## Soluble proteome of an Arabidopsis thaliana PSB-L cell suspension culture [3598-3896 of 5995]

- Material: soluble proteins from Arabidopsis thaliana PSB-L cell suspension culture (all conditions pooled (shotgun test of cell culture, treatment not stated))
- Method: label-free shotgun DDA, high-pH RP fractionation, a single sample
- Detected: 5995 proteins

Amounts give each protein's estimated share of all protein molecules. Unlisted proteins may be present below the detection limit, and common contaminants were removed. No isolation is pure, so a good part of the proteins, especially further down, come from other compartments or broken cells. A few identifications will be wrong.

Symbol	Name	Abundance (ppm)	Annotated in
JMJ27	Lysine-specific demethylase JMJ27	13	nucleus and cytoplasm
AN	C-terminal binding protein AN	13	cytoplasm and Golgi
CRT3	Calreticulin-3	13	endoplasmic reticulum
At5g01300	PEBP (Phosphatidylethanolamine-binding protein) family protein	13	
LUG	Transcriptional corepressor LEUNIG	13	nucleus
DRP1E	Phragmoplastin DRP1E	13	cytoplasm and cytoskeleton
At2g31350	Hydroxyacylglutathione hydrolase 2, mitochondrial	13	mitochondrion
UPF3	Regulator of nonsense transcripts UPF3	13	nucleus and nucleolus
GH3.6	Indole-3-acetic acid-amido synthetase GH3.6	13	
F1P2.180	Phosphatidate cytidylyltransferase, mitochondrial	13	
RPS6	Small ribosomal subunit protein bS6c	13	plastid and chloroplast
SCYL2A	SCY1-like protein 2 A	13	Golgi and prevacuolar compartment membrane
At1g77480	Aspartic proteinase Asp1	13	
At5g14710	Proteasome assembly chaperone-like protein	13	
PTAC3	Plastid transcriptionally active 3	13	
IP5P3	Type IV inositol polyphosphate 5-phosphatase 3	13	
CDT1B	CDT1-like protein b	13	nucleus
HSP70-8	Heat shock 70 kDa protein 8	13	
CRYD	Cryptochrome DASH, chloroplastic/mitochondrial	13	plastid and chloroplast
At4g20720	Dentin sialophosphoprotein-like protein	13	
THY-2	Bifunctional dihydrofolate reductase-thymidylate synthase 2	13	
At5g67290	FAD-dependent oxidoreductase family protein	13	
EXO70A1	Exocyst complex component EXO70A1	13	cytoplasm and cytosol
APUM1	Pumilio homolog 1	13	cytoplasm
HES	At1g08850	13	
CCD1	Carotenoid 9,10(9',10')-cleavage dioxygenase 1	13	cytoplasm
LOJ	Pentatricopeptide repeat-containing protein At2g39230, mitochondrial	13	mitochondrion
MBP2C	Protein MICROTUBULE BINDING PROTEIN 2C	13	cytoplasm and cytoskeleton
At4g03200	Catalytics	13	
MUA22.14	Nucleic acid binding / zinc ion binding protein	13	
PAP5	Probable plastid-lipid-associated protein 5, chloroplastic	13	plastid and chloroplast
At5g16040	At5g16040	13	
MCA23.20	AT5g47860/MCA23_20	13	
GET3C	ATPase GET3C	13	mitochondrion
MED8	Mediator of RNA polymerase II transcription subunit 8	13	nucleus
DL4005W	Dynein light chain	13	
AMPD	AMP deaminase	13	membrane and microsome membrane
rpl2-A	Large ribosomal subunit protein uL2cz/uL2cy	13	plastid and chloroplast
At3g52155	Uncharacterized protein At3g52155, chloroplastic	13	plastid and chloroplast
At2g39910	Uncharacterized protein At2g39910	13	
PI4KG7	Phosphatidylinositol 4-kinase gamma 7	13	
NDA2	Internal alternative NAD(P)H-ubiquinone oxidoreductase A2, mitochondrial	13	mitochondrion and peroxisome
At5g16730	WEB family protein At5g16730, chloroplastic	13	plastid and chloroplast
NUP205	Nuclear pore complex protein NUP205	13	nucleus and nuclear pore complex
DSP4	Phosphoglucan phosphatase DSP4, chloroplastic	13	plastid and chloroplast
ISTL1	F23M19.10	13	
At2g46230	At2g46230/T3F17.12	13	
At3g05230	Signal peptidase complex subunit 3A	13	endoplasmic reticulum
DRP3B	Dynamin-related protein 3B	13	mitochondrion and peroxisome
At1g48650	DExH-box ATP-dependent RNA helicase DExH3	13	
NHL8	RBR-type E3 ubiquitin transferase	13	
At1g27900	Probable pre-mRNA-splicing factor ATP-dependent RNA helicase DEAH4	13	
FLN1	Fructokinase-like 1, chloroplastic	13	plastid and chloroplast
NFYB1	Nuclear transcription factor Y subunit B-1	13	nucleus
CYSD1	Bifunctional L-3-cyanoalanine synthase/cysteine synthase D1	13	cytoplasm
MUB3.19	Ribosomal protein L18e/L15 superfamily protein	13	
At1g48200	At1g48200	13	
At3g05190	Branched-chain-amino-acid aminotransferase-like protein 1	13	
RPL35AB/RPL35AD/RPL35AA/…	Large ribosomal subunit protein eL33z	13	
JMJ32	Lysine-specific demethylase JMJ32	12	nucleus and cytoplasm
PHYE	Phytochrome E	12	
LRX4	Leucine-rich repeat extensin-like protein 4	12	secreted and cell wall
At5g66290	BLOC-1-related complex subunit 5	12	
NSUN5	25S rRNA (cytosine-C(5))-methyltransferase NSUN5	12	
MON1	Vacuolar fusion protein MON1 homolog	12	endosome and prevacuolar compartment
PPD4	PsbP domain-containing protein 4, chloroplastic	12	plastid and chloroplast
At3g01520	Universal stress protein A-like protein	12	
AP17	AP-2 complex subunit sigma	12	cell membrane and membrane
At1g15810	Small ribosomal subunit protein uS15c	12	
UGT71C5	UDP-glycosyltransferase 71C5	12	
SMU1	Suppressor of mec-8 and unc-52 protein homolog 1	12	nucleus
GSTU1	Glutathione S-transferase U1	12	cytoplasm and cytosol
SAV4	ARM-repeat/Tetratricopeptide repeat (TPR)-like protein	12	
BZIP69	At1g06070	12	
At1g24300	GYF domain-containing protein	12	
TRE1	Trehalase	12	cell membrane and cytoplasm
MOS2	Protein MOS2	12	nucleus
At4g32175	Ribosomal RNA-processing protein 40	12	
At4g02120	CTP synthase	12	
SLD5	DNA replication complex GINS protein SLD5	12	nucleus
NUP160	Nuclear pore complex protein NUP160	12	nucleus and nuclear pore complex
GNK	N-acetyl-D-glucosamine kinase	12	
VAMP713	Vesicle-associated membrane protein 713	12	vacuole and prevacuolar compartment membrane
UGT73B5	UDP-glycosyltransferase 73B5	12	
BSD2	Protein BUNDLE SHEATH DEFECTIVE 2, chloroplastic	12	plastid and chloroplast
RH5	DEAD-box ATP-dependent RNA helicase 5	12	nucleus and nucleolus
At2g30710	Expressed protein	12	
TOM9-2	Mitochondrial import receptor subunit TOM9-2	12	mitochondrion
VPS24-1	Vacuolar protein sorting-associated protein 24 homolog 1	12	endosome
CYP97A3	Protein LUTEIN DEFICIENT 5, chloroplastic	12	plastid and chloroplast
CRL2	At2g33600	12	
QUA2	Probable pectin methyltransferase QUA2	12	Golgi
RABA1A	Ras-related protein RABA1a	12	cell membrane
HXK2	Hexokinase-2	12	mitochondrion
At2g30105	LRR repeats and ubiquitin-like domain-containing protein At2g30105	12	
PME3	Pectinesterase/pectinesterase inhibitor 3	12	secreted and extracellular space
DIM1A	Ribosomal RNA small subunit methyltransferase	12	nucleus and nucleolus
At2g39725	Expressed protein	12	
AGLU1	Maltase	12	
At4g02400	U3 ribonucleoprotein (Utp) family protein	12	
DL4410C	2-oxoglutarate (2OG) and Fe(II)-dependent oxygenase superfamily protein	12	
At1g71150	Cyclin-D1-binding protein	12	
IP5P15	Type II inositol polyphosphate 5-phosphatase 15	12	
PRFB2	Peptide chain release factor PrfB2, chloroplastic	12	plastid and chloroplast
At3g07690	Glycerol-3-phosphate dehydrogenase [NAD(+)] At3g07690, cytosolic	12	cytoplasm
PDE334	AT4g32260/F10M6_100	12	
At4g14600	Bet1-like protein At4g14600	12	Golgi and endoplasmic reticulum
RPL13AD	Large ribosomal subunit protein uL13w	12	
DEGP2	Protease Do-like 2, chloroplastic	12	plastid and chloroplast
SKL1	Probable inactive shikimate kinase like 1, chloroplastic	12	plastid and chloroplast
MBD10	Methyl-CpG-binding domain-containing protein 10	12	nucleus
At3g18430	Calcineurin b subunit (Protein phosphatase 2b regulatory subunit)-like protein	12	
MED4	Mediator of RNA polymerase II transcription subunit 4	12	nucleus
TPS6	Alpha,alpha-trehalose-phosphate synthase [UDP-forming] 6	12	
At3g05280	Protein YIPF	12	
KIN14J	Kinesin-like protein KIN-14J	12	
At4g10730	Protein kinase superfamily protein	12	
HUA1	Zinc finger CCCH domain-containing protein 37	12	nucleus
ETL1	Protein CHROMATIN REMODELING 19	12	nucleus
GAMMACA1	Gamma carbonic anhydrase 1, mitochondrial	12	mitochondrion
At5g65960	GTP binding protein	12	
FFC	Signal recognition particle subunit SRP54, chloroplastic	12	plastid and chloroplast
IPS1	Inositol-3-phosphate synthase isozyme 1	12	cytoplasm and cytosol
MTERF30	At1g61980	12	
At1g29840	Alpha/beta-Hydrolases superfamily protein	12	
At3g24255	RNA-directed DNA polymerase (Reverse transcriptase)-related family protein	12	
KEU	SNARE-interacting protein KEULE	12	cytoplasm and membrane
ECAP	Uncharacterized protein	12	
VPS45	Vacuolar protein sorting-associated protein 45 homolog	12	Golgi and early endosome
At2g43945	Cysteine sulfinate desulfinase/cysteine desulfurase and related enzymes	12	
At4g32590	2Fe-2S ferredoxin-like superfamily protein	12	
At3g26730	Putative RING zinc finger protein	12	
NRPC2	DNA-directed RNA polymerase III subunit 2	12	nucleus
At3g53630	AT3g53630/F4P12_330	12	
TOM20-3	Mitochondrial import receptor subunit TOM20-3	12	mitochondrion
RPS6A	Small ribosomal subunit protein eS6z	12	
CML49/CML50	Probable calcium-binding protein CML49	12	
At2g01630	Glucan endo-1,3-beta-glucosidase 3	12	cell membrane
SHM1	Serine hydroxymethyltransferase 1, mitochondrial	12	mitochondrion and cytoplasm
UCRY	Cytochrome b-c1 complex subunit 10, mitochondrial	12	mitochondrion
FPA	Flowering time control protein FPA	12	nucleus
RPL7AA	Large ribosomal subunit protein eL8z	12	
TRM8B	tRNA (guanine(46)-N(7))-methyltransferase	12	
EB1B	Microtubule-associated protein RP/EB family member 1B	12	cytoplasm and cytoskeleton
F24G16.140	Uncharacterized protein F24G16.140	12	
PDS5C	Sister chromatid cohesion protein PDS5 homolog C	12	nucleus
SNS1	Chromatin modification-like protein	12	
MBG8.14	Inositol-1,4,5-trisphosphate 5-phosphatase	12	
LSM6A/LSM6B	Sm-like protein LSM6A	12	cytoplasm and nucleus
NRPE7	DNA-directed RNA polymerase V subunit 7	12	nucleus
RPS16-1	Small ribosomal subunit protein bS16cy	12	plastid and chloroplast
DRP2B	Dynamin-2B	12	cytoplasm and cytoskeleton
FLOT1/FLOT2	Flotillin-like protein 1	12	cell membrane and membrane
VIK	Serine/threonine-protein kinase VIK	12	vacuole
At1g23750	F5O8.30 protein	12	
CAF1-7	Probable CCR4-associated factor 1 homolog 7	12	nucleus and cytoplasm
MAK10	MAK10 homologue	12	
ATOBGM	Probable GTP-binding protein OBGM, mitochondrial	12	mitochondrion
FTSH2	ATP-dependent zinc metalloprotease FTSH 2, chloroplastic	11	plastid and chloroplast
FKBP65	Peptidyl-prolyl cis-trans isomerase FKBP65	11	cytoplasm and nucleus
SCPL50	Serine carboxypeptidase-like 50	11	secreted
At5g20655	Vacuolar membrane protease	11	
DRP1A	Phragmoplastin DRP1A	11	cytoplasm and cytoskeleton
ADT3/ADT6	Arogenate dehydratase 3, chloroplastic	11	plastid and chloroplast
UCH1	Ubiquitin carboxyl-terminal hydrolase	11	nucleus and cytoplasm
P58IPK	DnaJ protein P58IPK homolog	11	endoplasmic reticulum
At3g04490	Exportin-4	11	
At3g60660	SKA complex subunit 1 homolog	11	
ATAB2	Protein TAB2 homolog, chloroplastic	11	plastid and chloroplast
At1g18270	Ketose-bisphosphate aldolase class-II family protein	11	
UBC32	Ubiquitin-conjugating enzyme E2 32	11	membrane
HAB1	Protein phosphatase 2C 16	11	cytoplasm and nucleus
VHA-a2	V-type proton ATPase subunit a2	11	vacuole
HAL3B	Probable phosphopantothenoylcysteine decarboxylase	11	
HOS1	E3 ubiquitin-protein ligase HOS1	11	nucleus and cytoplasm
DIM	Delta(24)-sterol reductase	11	microsome membrane
At4g25680	At4g25680	11	
DSP1	Inositol diphosphatase DSP1	11	
At5g08180	H/ACA ribonucleoprotein complex subunit 2-like protein	11	nucleus and nucleolus
PHOX4	Protein PHOX4	11	
LACS6	Long chain acyl-CoA synthetase 6, peroxisomal	11	peroxisome and glyoxysome membrane
NRPD4	DNA-directed RNA polymerases IV and V subunit 4	11	nucleus
NRPB5A	DNA-directed RNA polymerases II and IV subunit 5A	11	nucleus
DCP5-L	Decapping 5-like protein	11	cytoplasm and p-body
SYT1	Synaptotagmin-1	11	cell membrane and endosome membrane
BUB3.1	Mitotic checkpoint protein BUB3.1	11	nucleus and chromosome
SRP9	Signal recognition particle 9 kDa protein	11	cytoplasm
MOCS2	Molybdopterin synthase catalytic subunit	11	cytoplasm
CDA1	Cytidine deaminase 1	11	
ALKBH1A	DNA N(6)-methyladenine demethylase ALKBH1A	11	nucleus and cytoplasm
COG0212	5-formyltetrahydrofolate cyclo-ligase-like protein COG0212	11	plastid and chloroplast
JJJ1	DNAJ protein JJJ1 homolog	11	nucleus
At3g52210	mRNA cap guanine-N(7) methyltransferase 2	11	nucleus
SCPL45	Serine carboxypeptidase-like 45	11	secreted
At2g45260	Myosin-4 protein (DUF641)	11	
PER37	Peroxidase 37	11	secreted and vacuole
DELTA-ADR	AP-3 complex subunit delta	11	cytoplasm and Golgi
At1g63610	Uncharacterized protein	11	
NAP1	Protein NAP1	11	
FAS2	Chromatin assembly factor 1 subunit FAS2	11	nucleus
INDH	Iron-sulfur protein required for NADH dehydrogenase, mitochondrial	11	mitochondrion
At1g51650	ATP synthase subunit epsilon, mitochondrial	11	mitochondrion
PIR	Protein PIR	11	
DCL4	Dicer-like protein 4	11	nucleus
VPS60-1	Vacuolar protein sorting-associated protein 60.1	11	endosome and multivesicular body membrane
PER17	Peroxidase 17	11	secreted and vacuole
At2g21510	DNAJ heat shock N-terminal domain-containing protein	11	
At1g61667	At1g61667	11	
PTAC6	PLASTID TRANSCRIPTIONALLY ACTIVE protein 6, chloroplastic	11	plastid and chloroplast
At3g49000	DNA-directed RNA polymerase III subunit RPC3	11	
MNJ8.130	ZPR1 zinc-finger domain protein	11	
SHM7	Serine hydroxymethyltransferase 7	11	cytoplasm
MTE17.25	At5g55530	11	
AtNdr1	non-specific serine/threonine protein kinase	11	
UGT89B1	Flavonol 3-O-glucosyltransferase UGT89B1	11	
CDSP32	Thioredoxin-like protein CDSP32, chloroplastic	11	plastid and chloroplast
UBP2	Ubiquitin carboxyl-terminal hydrolase 2	11	
PNG1	Peptide-N(4)-(N-acetyl-beta-glucosaminyl)asparagine amidase	11	cytoplasm
At1g58060	DExH-box ATP-dependent RNA helicase DExH7, chloroplastic	11	plastid and chloroplast
PDIL5-1	Protein disulfide-isomerase 5-1	11	
At3g51130	PHAF1 protein At3g51130	11	
VPS39	Vacuolar sorting protein 39	11	cytoplasm and vacuole
EMB1187	Probable ethanolamine kinase	11	
MHJ24.13	At5g64156	11	
CHMP7	SNF7 family protein	11	
RH32	DEAD-box ATP-dependent RNA helicase 32	11	
ESP1	Hydroxyproline-rich glycoprotein family protein	11	
At1g21680	DPP6 N-terminal domain-like protein	11	
OEP61	Outer envelope protein 61	11	endoplasmic reticulum and plastid
CPL3	RNA polymerase II C-terminal domain phosphatase-like 3	11	nucleus
NUP96	Nuclear pore complex protein NUP96	11	nucleus and nuclear pore complex
XI-K	Myosin-17	11	cytoplasm
PER49	Peroxidase 49	11	secreted
WPP1	WPP domain-containing protein 1	11	nucleus and cytoplasm
SRK2G/SRK2H	Serine/threonine-protein kinase SRK2G	11	nucleus
At3g55350	Protein ALP1-like	11	nucleus
At4g32560	Paramyosin-like protein	11	
KIN7O	Kinesin-like protein KIN-7O	11	
At2g28540	RNA binding (RRM/RBD/RNP motifs) family protein	11	
ENGB-2	AT5g11480/F15N18_70	11	
CHI1	Chalcone--flavanone isomerase 1	11	
CAMTA5	Calmodulin-binding transcription activator 5	11	nucleus
At4g34150	At4g34150	11	
At2g47850	Zinc finger CCCH domain-containing protein 32	11	nucleus
NDB2	External alternative NAD(P)H-ubiquinone oxidoreductase B2, mitochondrial	11	mitochondrion and peroxisome
TCF1	Regulator of chromosome condensation (RCC1) family protein	11	
ALDH6B2	Methylmalonate-semialdehyde dehydrogenase [acylating], mitochondrial	11	mitochondrion
At3g08840	D-alanine-D-alanine ligase family	11	
JMJ14	Lysine-specific demethylase JMJ14	11	nucleus and nucleoplasm
CLPX1	CLP protease regulatory subunit CLPX1, mitochondrial	11	mitochondrion
At3g12640	RNA binding (RRM/RBD/RNP motifs) family protein	11	
CIPK12/CIPK19	CBL-interacting serine/threonine-protein kinase 12	11	
VSP3	Acid phosphatase-like protein	11	
NMT3	Phosphoethanolamine N-methyltransferase 3	11	cytoplasm
RBL15	Rhomboid-like protein 15	11	membrane
OS9	Protein OS-9 homolog	11	endoplasmic reticulum
VPS9A	Vacuolar protein sorting-associated protein 9A	11	
RPI4	Probable ribose-5-phosphate isomerase 4, chloroplastic	11	plastid and chloroplast
At4g35785	At4g35785	11	
RBR1	Retinoblastoma-related protein 1	11	nucleus
APP2	Aminopeptidase P2	11	plastid and chloroplast
BCA5	Beta carbonic anhydrase 5, chloroplastic	11	plastid and chloroplast
M3E9.200	Antitermination NusB domain-containing protein	10	
At3g16590	Putative F-box protein At3g16590	10	
GLN1-4	Glutamine synthetase cytosolic isozyme 1-4	10	cytoplasm
RNC1	Ribonuclease III domain-containing protein RNC1, chloroplastic	10	plastid and chloroplast
At5g06830	CDK5RAP3 protein homolog	10	
At3g48120	Serine/arginine-rich splicing factor	10	
GLO1	Glycolate oxidase 1	10	peroxisome
BSK8	Serine/threonine-protein kinase BSK8	10	cell membrane
At3g02220	Small acidic-like protein	10	
At5g47840	Adenylate kinase 2, chloroplastic	10	plastid and chloroplast
UAH	Ureidoglycolate hydrolase	10	endoplasmic reticulum
At5g14050	U3 small nucleolar RNA-associated protein 18 homolog	10	nucleus and nucleolus
CCR4-4	Carbon catabolite repressor protein 4 homolog 4	10	nucleus and cytoplasm
At2g16880	Pentatricopeptide repeat-containing protein At2g16880	10	
SRK2I	Serine/threonine-protein kinase SRK2I	10	
SPI-1	At1g71950	10	
BSK3	Serine/threonine-protein kinase BSK3	10	cell membrane
T20O10_190	Ubiquitin carboxyl-terminal hydrolase family protein	10	
At3g12010	C18orf8	10	
GLYR2	Glyoxylate/succinic semialdehyde reductase 2, chloroplastic	10	plastid and chloroplast
MEE21	PIN domain-like family protein	10	
DHDPS1	4-hydroxy-tetrahydrodipicolinate synthase 1, chloroplastic	10	plastid and chloroplast
DL4130C	Transmembrane protein	10	
At3g15410	AT3g15410/MJK13_7	10	
MED11	Mediator of RNA polymerase II transcription subunit 11	10	nucleus
At3g08960	ARM repeat superfamily protein	10	
OST3B	Probable dolichyl-diphosphooligosaccharide--protein glycosyltransferase subunit 3B	10	endoplasmic reticulum
MAA3	Probable helicase MAGATAMA 3	10	nucleus
RID1	Pre-mRNA-splicing factor ATP-dependent RNA helicase DEAH10	10	nucleus and nucleolus
PAT24	Protein S-acyltransferase 24	10	Golgi and cytoplasmic vesicle membrane
SEC23G	Protein transport protein SEC23 G	10	cytoplasmic vesicle and copii-coated vesicle membrane
At5g49540	ER membrane protein complex subunit 6	10	
CLPS3	Protein CLP1 homolog	10	nucleus
NUDT23	Nudix hydrolase 23, chloroplastic	10	plastid and chloroplast
SLP2	At5g54100	10	
ENDO4	Endonuclease 4	10	
At2g29340	Tropinone reductase homolog At2g29340	10	